## LCMT1 – Leucine carboxyl methyltransferase 1, Equus caballus

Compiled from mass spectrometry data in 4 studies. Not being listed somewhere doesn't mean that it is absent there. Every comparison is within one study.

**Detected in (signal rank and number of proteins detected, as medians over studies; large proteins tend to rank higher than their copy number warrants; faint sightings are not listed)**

- left ventricle | #1600 of 3600 (2 studies, 1400 to 1900)
- right ventricle | #1800 of 4600 (1 study)
- right atrium | #1700 of 3900 (2 studies, 1300 to 2100)
- left atrium | #1700 of 3800 (2 studies, 1400 to 2100)
- articular cartilage | #2000 of 3000 (1 study)
- deep digital flexor tendon | #2300 of 3900 (1 study)
- superficial digital flexor tendon | #2500 of 4600 (1 study)
- common digital extensor tendon | #2500 of 3800 (1 study)